## lsm7 – LSM7 homolog, U6 small nuclear RNA and mRNA degradation-associated, Danio rerio

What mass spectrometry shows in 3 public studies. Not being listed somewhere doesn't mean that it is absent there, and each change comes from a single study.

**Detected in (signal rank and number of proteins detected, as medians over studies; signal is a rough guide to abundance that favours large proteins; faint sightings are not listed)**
- embryo: rank 1300 of 3800 (1 study)
- larval trunk: rank 2800 of 5700 (1 study)
- ventricle: rank 2700 of 5000 (1 study)
- atrium: rank 2800 of 5300 (1 study)